Title: Probable periplasmic serine endoprotease DegP-like (algW) in Pseudomonas aeruginosa [Q9HVX1]

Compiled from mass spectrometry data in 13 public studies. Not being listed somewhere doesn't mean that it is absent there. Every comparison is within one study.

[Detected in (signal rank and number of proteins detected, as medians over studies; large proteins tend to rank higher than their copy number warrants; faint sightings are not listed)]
  cultured cells (Pseudomonas aeruginosa with Pseudomonas phage WCHPA-P1) — rank 930 of 3400 (1 study)
  cultured cells — rank 1100 of 3000 (11 studies, middle half 1000 to 1200)
  cultured cells (Pseudomonas aeruginosa with Pseudomonas phage phiKZ) — rank 1500 of 3000 (2 studies, 1200 to 1900)
  intracellular in epithelial cells (Pseudomonas aeruginosa with Homo sapiens) — rank 2200 of 4200 (1 study)

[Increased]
  carbenicillin (4 h) vs untreated 4 h control, in Pseudomonas aeruginosa clinical isolate LESB58 grown in cation-adjusted Mueller-Hinton broth: 2.2-fold (n=4)

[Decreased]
  nutrient-replete growth vs 48 h nitrogen starvation, in Pseudomonas aeruginosa UCBPP-PA14 cells in MOPS minimal medium: 1.9-fold (n=4)